**MOSC domain-containing protein (CELE_F56A11.5) in Caenorhabditis elegans**

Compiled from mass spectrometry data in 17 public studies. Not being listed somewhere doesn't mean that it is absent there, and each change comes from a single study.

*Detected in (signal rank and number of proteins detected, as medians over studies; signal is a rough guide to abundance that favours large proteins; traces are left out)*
intestine: rank 900 of 2100 (1 study)
whole body: rank 2000 of 5100 (4 studies, 1400 to 2900)
whole animal: rank 2200 of 5000 (3 studies, 1500 to 2600)
whole organism: rank 2100 of 3800 (5 studies, 1600 to 2500)
young adult: rank 2500 of 4900 (1 study)
dauer larva: rank 2100 of 3100 (1 study)

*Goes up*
adult day 10 vs adult day 1 [single whole adult Caenorhabditis elegans worms]: 1.6-fold (n=10)
adult day 5 vs adult day 1 [single whole adult Caenorhabditis elegans worms]: 2-fold (n=11)
cisplatin (300 ug/ml, 6 h) vs untreated, in sek-1 mutants [1-day-old adult Caenorhabditis elegans sek-1 mutant worms]: 1.3-fold (n=4)

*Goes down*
L3 larvae (exiting dauer) vs dauer larvae [whole daf-2(e1370) mutant Caenorhabditis elegans larvae]: 15-fold (n=3)
day 5 vs day 1 of adulthood, wild type [whole adult C. elegans worms]: 2.5-fold (n=4)

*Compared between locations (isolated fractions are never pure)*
gonad vs intestine, tissue pooled from five worms [Caenorhabditis elegans]: 37-fold lower (n=4)
gonad vs intestine [Caenorhabditis elegans]: 6-fold lower (n=3)